Mitochondrial transcription rescue factor 1 (C6orf203), Homo sapiens

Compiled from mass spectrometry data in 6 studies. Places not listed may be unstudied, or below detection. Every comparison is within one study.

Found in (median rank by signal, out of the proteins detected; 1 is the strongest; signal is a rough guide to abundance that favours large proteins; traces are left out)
coronary artery smooth muscle cells: no. 2400 of 4000 (1 study)
GSC456 glioblastoma stem cells: no. 3300 of 7000 (1 study)
NALM-6 cells: no. 4000 of 8100 (1 study)
SUM159PT cells: no. 4700 of 7200 (1 study)
bone marrow mesenchymal stem cells: no. 4700 of 7100 (1 study)
K562 cells: no. 5200 of 8100 (1 study)
osteoblasts: no. 4800 of 7100 (1 study)

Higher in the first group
YRDC knockdown vs control knockdown, both in high threonine medium [human GSC456 glioblastoma stem cells]: 1.4-fold (n=4)
day 4 of differentiation vs day 0 iPSCs [human Ff-I01 iPSCs differentiated into hepatocyte-like cells in 2D culture]: 1.6-fold (n=2)
day 7 of differentiation vs day 0 iPSCs [human Ff-I01 iPSCs differentiated into hepatocyte-like cells in 2D culture]: 2.3-fold (n=3)
day 9 of differentiation vs day 0 iPSCs [human Ff-I01 iPSCs differentiated into hepatocyte-like cells in 2D culture]: 1.9-fold (n=3)
day 11 of differentiation vs day 0 iPSCs [human Ff-I01 iPSCs differentiated into hepatocyte-like cells in 2D culture]: 2.1-fold (n=3); this study has 3 more such comparisons